DPM1 Dolichol-phosphate mannosyltransferase subunit 1, Homo sapiens (entries 1 to 226 of 907)

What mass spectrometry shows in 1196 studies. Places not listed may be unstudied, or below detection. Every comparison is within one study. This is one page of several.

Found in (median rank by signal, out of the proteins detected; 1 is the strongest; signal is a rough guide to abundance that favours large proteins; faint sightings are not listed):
- kidney organoids  #160 of 4200 (1 study)
- exocrine pancreas  #340 of 5800 (2 studies, 250 to 420)
- Flp-In T-REx 293 cells  #470 of 8300 (1 study)
- NCI-H660 cells  #530 of 9500 (1 study)
- glioma stem cells  #490 of 7000 (3 studies, 450 to 2200)
- cultured adipocytes  #490 of 6000 (1 study)
- SK-MEL-2 cells  #600 of 6600 (1 study)
- cardiac microtissue  #440 of 3300 (1 study)
- CD4+ CAR-T cells  #600 of 5100 (1 study)
- blood outgrowth endothelial cells  #770 of 8300 (1 study)
- liver endothelial cells  #780 of 8400 (1 study)
- N/TERT-1 keratinocytes  #710 of 6900 (1 study)
- cardiac endothelial cells  #800 of 8400 (1 study)
- cultured cancer cells  #820 of 8300 (1 study)
- brain endothelial cells  #850 of 8500 (1 study)
- kidney endothelial cells  #870 of 8500 (1 study)
- KM12C cells  #780 of 6800 (1 study)
- prostate cancer organoids  #800 of 7100 (1 study)
- lung endothelial cells  #890 of 8500 (1 study)
- temporal artery  #640 of 4200 (1 study)
- PSN1 cells  #930 of 8900 (1 study)
- OVCAR-3 cells  #870 of 7300 (3 studies, 800 to 1100)
- SaOS-2 cells  #850 of 7000 (1 study)
- OV231 cells  #870 of 7200 (1 study)
- RH36 cells  #670 of 4300 (1 study)
- H1299 cells  #880 of 7300 (3 studies, 710 to 1500)
- HEK293A cells  #680 of 4400 (1 study)
- HCT-15 cells  #760 of 5400 (1 study)
- intestinal organoid monolayers (Homo sapiens with microbial community)  #840 of 6300 (1 study)
- SK-MEL-147 cells  #940 of 8000 (1 study)
- HT-29 cells  #910 of 7500 (5 studies, 510 to 3600)
- LS1034 cells  #940 of 7900 (1 study)
- colorectal cancer organoids  #860 of 6300 (2 studies, 690 to 1000)
- bile duct  #740 of 4600 (1 study)
- esophagus  #830 of 5800 (3 studies, 250 to 2300)
- bone marrow mesenchymal progenitor cells  #660 of 3500 (1 study)
- A375R cells  #850 of 5600 (1 study)
- NUGC-4 cells  #560 of 2300 (1 study)
- KM12SM cells  #940 of 6700 (1 study)
- OE19 cells  #660 of 3200 (1 study)
- OECM-1 cells  #950 of 6700 (1 study)
- skin tumor  #940 of 6500 (1 study)
- HSMM-C3 cells  #750 of 4100 (1 study)
- NIH:OVCAR-3 cells  #820 of 4900 (1 study)
- rectal cancer  #740 of 4000 (1 study)
- lung adenocarcinoma cells  #990 of 7100 (2 studies, 980 to 990)
- T24 cells  #920 of 5700 (3 studies, 730 to 2900)
- H441 cells  #1100 of 7600 (3 studies, 970 to 1200)
- neural stem cells  #1100 of 8400 (2 studies, 1100 to 1200)
- cholangiocytes  #1100 of 7500 (1 study)
- HCC1937 cells  #780 of 4100 (1 study)
- SW480 cells  #1000 of 6700 (8 studies, middle half 940 to 1300)
- glioblastoma primary cells  #700 of 3200 (1 study)
- neural progenitor cells  #1100 of 7300 (3 studies, 720 to 1500)
- HMy2.C1R cells  #1100 of 7700 (1 study)
- QBI-293 cells  #1100 of 7000 (1 study)
- proximal tubular epithelial cells  #1000 of 6400 (1 study)
- OVSAHO cells  #900 of 5000 (1 study)
- iPSC-derived endothelial cells  #1100 of 6700 (1 study)
- GSC456 glioblastoma stem cells  #1100 of 7000 (1 study)
- A2780 cells  #1100 of 7300 (3 studies, 640 to 1700)
- T47D cells  #860 of 4300 (8 studies, middle half 630 to 1500)
- LNCaP AI cells  #1100 of 6700 (1 study)
- SF188 cells  #700 of 2800 (1 study)
- induced hepatocytes  #1000 of 5900 (1 study)
- occipital artery  #870 of 4200 (1 study)
- RD cells  #1200 of 7700 (2 studies, 1100 to 1300)
- 293T cells (Homo sapiens with Severe acute respiratory syndrome coronavirus 2)  #1200 of 7600 (1 study)
- primary hepatocytes  #990 of 5400 (2 studies, 870 to 1100)
- liver sinusoidal endothelial cells  #1100 of 6800 (1 study)
- mobilized peripheral blood CD34+ cells  #1200 of 8300 (1 study)
- pelvis  #1000 of 5400 (1 study)
- fibroblasts  #1000 of 5700 (6 studies, 650 to 4700)
- Huh7 cells (Homo sapiens with SARS coronavirus)  #1100 of 6500 (1 study)
- pancreas  #830 of 3600 (6 studies, 700 to 1800)
- EBC-1 cells  #1200 of 7100 (1 study)
- NCH82 cells  #710 of 2600 (1 study)
- leukemic stem/progenitor cells  #1200 of 7800 (1 study)
- SH-SY5Y cells  #1200 of 7300 (14 studies, middle half 810 to 1700)
- SW1463 cells  #1300 of 8600 (1 study)
- HEK293 Flp-In cells  #1300 of 8400 (1 study)
- limbal epithelial stem cells  #910 of 4100 (1 study)
- T-REx-293 cells  #1200 of 7100 (2 studies, 1100 to 1300)
- MV4-11 cells  #1100 of 6300 (6 studies, 980 to 2100)
- CD4+ T cells  #1300 of 7700 (3 studies, 520 to 1600)
- hepatic stellate cells  #1200 of 6400 (1 study)
- prostate cancer cells  #1300 of 8400 (2 studies, 1300 to 1400)
- IMR-90 cells  #1300 of 7500 (1 study)
- glioblastoma stem cells  #790 of 2900 (2 studies, 420 to 1200)
- pancreatic islets  #1000 of 4700 (3 studies, 910 to 2400)
- U-87 MG cells  #1100 of 5200 (4 studies, 980 to 1100)
- dermal fibroblasts  #1100 of 5700 (9 studies, middle half 970 to 1700)
- JHOC-5 cells  #1200 of 6900 (2 studies, 730 to 1700)
- aortic endothelial cells  #1200 of 6100 (2 studies, 880 to 1400)
- ES-2 cells  #1000 of 4800 (1 study)
- liver metastasis  #1300 of 7000 (1 study)
- PEO1 cells  #1200 of 6300 (1 study)
- RPMI-8226 cells  #1200 of 6200 (2 studies, 650 to 1700)
- MKN45 cells  #740 of 2400 (1 study)
- bone marrow-derived mesenchymal stromal cells  #390 of 650 (1 study)
- MM.1S cells  #1100 of 5600 (8 studies, middle half 830 to 2200)
- astrocytes (Homo sapiens with Human immunodeficiency virus 1 with Severe acute respiratory syndrome coronavirus 2)  #1100 of 5600 (1 study)
- differentiated neurons  #860 of 3200 (1 study)
- diffuse intrinsic pontine glioma cells  #780 of 2600 (1 study)
- Huh1 cells  #1200 of 5900 (2 studies, 980 to 1400)
- enteroids  #1200 of 6300 (1 study)
- HFF-1 cells (Homo sapiens with Human betaherpesvirus 5)  #1100 of 5100 (1 study)
- DU145 cells  #1200 of 6200 (2 studies, 1000 to 1400)
- astrocytes (Homo sapiens with Severe acute respiratory syndrome coronavirus 2)  #1200 of 5600 (1 study)
- BE(2)-C cells  #1300 of 7400 (1 study)
- AC16 cells  #1200 of 6500 (2 studies, 720 to 1800)
- IGROV1 cells  #1100 of 5200 (1 study)
- pancreatic stroma  #700 of 2000 (1 study)
- colon cancer cells  #1200 of 6100 (1 study)
- OPM-2 cells  #1400 of 8100 (1 study)
- prostate tumor orthograft (Homo sapiens with Mus musculus)  #850 of 3000 (1 study)
- CD8+ CAR-T cells  #1300 of 6400 (1 study)
- dentate gyrus  #1100 of 4900 (1 study)
- LNCaP cells  #1200 of 6000 (7 studies, 760 to 1500)
- HFE145 cells  #770 of 2400 (1 study)
- thyroid  #740 of 2200 (1 study)
- iPSC-derived astrocytes  #1300 of 6800 (4 studies, 680 to 1600)
- pericytes  #1300 of 6500 (1 study)
- MEG-01 cells  #1400 of 7300 (2 studies, 1300 to 1500)
- differentiated neural progenitor cells  #1300 of 5900 (1 study)
- pancreatic cancer cells  #1300 of 6300 (3 studies, 980 to 1600)
- A375 cells  #1300 of 6000 (13 studies, middle half 920 to 1800)
- low-grade serous ovarian cancer cells  #960 of 3400 (1 study)
- MCF10A cells  #1300 of 6300 (7 studies, 760 to 2500)
- HT-1080 cells  #1200 of 5000 (5 studies, 910 to 1400)
- RKO cells  #1200 of 5200 (9 studies, middle half 930 to 1600)
- MDA-MB-415 cells  #1100 of 4000 (1 study)
- KURAMOCHI cells  #1200 of 5100 (1 study)
- kidney tubular epithelial cells  #1600 of 9200 (1 study)
- Huh7 cells  #1400 of 7300 (10 studies, middle half 1100 to 1800)
- RMG-1 cells  #840 of 2500 (1 study)
- epithelial cells  #890 of 2900 (1 study)
- DAOY cells  #1300 of 5900 (2 studies)
- tumor-associated macrophages  #1100 of 4700 (2 studies, 900 to 1400)
- MCF7 cells  #1200 of 4600 (30 studies, middle half 910 to 1400)
- iPSC-derived microglia  #1200 of 4800 (4 studies, 860 to 1400)
- synovial membrane  #1400 of 7000 (1 study)
- LN-229 cells  #920 of 2900 (1 study)
- adrenal gland  #1400 of 6300 (3 studies, 1100 to 1500)
- HUVEC  #1400 of 6500 (5 studies, 800 to 2000)
- SW620 cells  #1400 of 6800 (3 studies, 1200 to 1700)
- Huh7 cells (Homo sapiens with MERS coronavirus)  #1400 of 6900 (1 study)
- jejunal enteroids  #1400 of 6700 (1 study)
- Tig120 fibroblasts  #1000 of 3500 (1 study)
- placental villi (Homo sapiens with Zika virus)  #980 of 3200 (1 study)
- endothelial colony forming cells  #1600 of 8300 (1 study)
- Calu-3 cells  #1500 of 7400 (2 studies, 1400 to 1600)
- medulloblastoma tumor  #1600 of 8300 (1 study)
- AML blasts  #1300 of 5800 (2 studies, 1100 to 1600)
- LPS141 cells  #1400 of 6600 (1 study)
- placental villi  #990 of 3200 (1 study)
- adipocytes  #1100 of 3700 (2 studies, 790 to 1300)
- hCMEC/D3 cells  #1300 of 5500 (2 studies, 1200 to 1400)
- exocrine pancreas parenchyma  #870 of 2500 (1 study)
- cancer-associated fibroblasts  #1400 of 6700 (2 studies, 860 to 2000)
- A549 cells (Homo sapiens with Influenza B virus)  #1300 of 5300 (1 study)
- skin fibroblasts  #1200 of 4300 (8 studies, middle half 820 to 1800)
- RCC4 cells  #1400 of 6300 (1 study)
- bone marrow mesenchymal stem cells  #1100 of 4000 (3 studies, 1000 to 1800)
- THP-1 cells (Homo sapiens with Semliki Forest virus)  #1300 of 4900 (1 study)
- induced pluripotent stem cells  #1600 of 7500 (16 studies, middle half 1100 to 2100)
- iPSC-derived cardiomyocyte differentiation culture  #1200 of 4400 (1 study)
- macrophages  #1100 of 3600 (2 studies, 830 to 1300)
- triple-negative breast cancer cells  #860 of 2300 (1 study)
- MKL-1 cells (Homo sapiens with Merkel cell polyomavirus)  #1100 of 3900 (1 study)
- glioblastoma cells  #1300 of 5000 (6 studies, 1100 to 2800)
- bronchoalveolar lavage fluid  #1200 of 4600 (1 study)
- HEK293 cells  #1400 of 5900 (49 studies, middle half 1100 to 1900)
- HFF-1 cells  #1200 of 4700 (4 studies, 1100 to 1900)
- bladder cancer cell lines  #1300 of 4900 (1 study)
- vertebra  #1400 of 5700 (1 study)
- bone marrow  #1100 of 3800 (2 studies, 970 to 1300)
- colorectal adenoma  #1300 of 5200 (2 studies, 910 to 1700)
- intestinal epithelial cell monolayers  #1400 of 5500 (1 study)
- patient-derived glioblastoma cells  #1200 of 4100 (1 study)
- iPSC-derived neurons  #1500 of 6800 (6 studies, 510 to 4100)
- astrocytes  #1300 of 4800 (2 studies, 1000 to 1500)
- DKFZ-BT66 cells  #1400 of 5700 (1 study)
- skin organoid epidermis  #1600 of 7100 (1 study)
- LGG275 astrocytoma cells  #1400 of 5300 (1 study)
- gingival fibroblasts (Homo sapiens with Human alphaherpesvirus 1)  #1300 of 5200 (1 study)
- Jurkat cells  #1400 of 5900 (16 studies, middle half 1200 to 1900)
- embryonic stem cells  #1600 of 7200 (5 studies, 1200 to 3700)
- lymphoma cell lines  #1800 of 9100 (1 study)
- CHLA-266 cells  #980 of 2700 (1 study)
- Calu-3 cells (Homo sapiens with Severe acute respiratory syndrome coronavirus 2)  #1600 of 7400 (4 studies, 1300 to 3300)
- thoracic aorta  #1600 of 6800 (1 study)
- Flp-In 293 cells  #1700 of 7700 (1 study)
- thyroid gland  #1200 of 4000 (3 studies, 870 to 1300)
- pheochromocytoma cells  #1100 of 3600 (1 study)
- 22Rv1 cells  #1400 of 5600 (6 studies, 470 to 2200)
- 293T cells  #1400 of 5400 (2 studies, 1200 to 1600)
- iPSC-derived midbrain dopaminergic neurons  #1600 of 6800 (2 studies, 920 to 2200)
- GAMG cells  #1600 of 7000 (2 studies, 1300 to 1900)
- OV81.2 cells  #1600 of 7200 (1 study)
- BT-474 cells  #1700 of 7700 (2 studies, 1300 to 2000)
- induced neurons  #1500 of 5900 (5 studies, 980 to 3400)
- articular chondrocytes  #1600 of 7200 (1 study)
- subcutaneous adipose tissue  #1300 of 4800 (2 studies, 1100 to 1500)
- iPSC-derived cardiomyocytes  #1500 of 6200 (5 studies, 1000 to 2300)
- SK-N-BE(2) cells  #1600 of 6600 (2 studies, 1400 to 1700)
- NB1 cells  #1800 of 8300 (2 studies, 880 to 2600)
- skeletal muscle myotubes  #1100 of 3400 (2 studies, 1100 to 1200)
- ABC-1 cells  #1100 of 3300 (1 study)
- neuroepithelial stem cells  #1100 of 3200 (1 study)
- melanoma  #1700 of 7300 (3 studies, 1100 to 3200)
- iPSC-derived macrophages  #1300 of 4500 (4 studies, 1100 to 1500)
- monocyte-derived macrophages  #1300 of 4300 (9 studies, middle half 1200 to 1500)
- trophectoderm-like cells  #1800 of 8600 (1 study)
- HEK293T cells  #1500 of 5600 (38 studies, middle half 1100 to 1900)
- SK-OV-3 cells  #1400 of 4800 (3 studies, 1100 to 1400)
- HLE-B3 cells  #1300 of 4600 (1 study)
- H460 cells  #1400 of 4800 (2 studies)
- C-28/I2 cells  #1200 of 3800 (1 study)
- BT-20 cells  #1500 of 6000 (2 studies, 1100 to 1900)
- HBLAK cells  #980 of 2400 (1 study)
- KMS-34 cells  #1400 of 4700 (1 study)
- A549 cells (Homo sapiens with Influenza A virus)  #1700 of 7100 (4 studies, 1400 to 2500)
- EA.hy926 cells  #1800 of 7900 (2 studies, 1400 to 2200)
- pelvis bone marrow  #1500 of 5500 (1 study)
- T cells  #1300 of 4000 (5 studies, 1100 to 1700)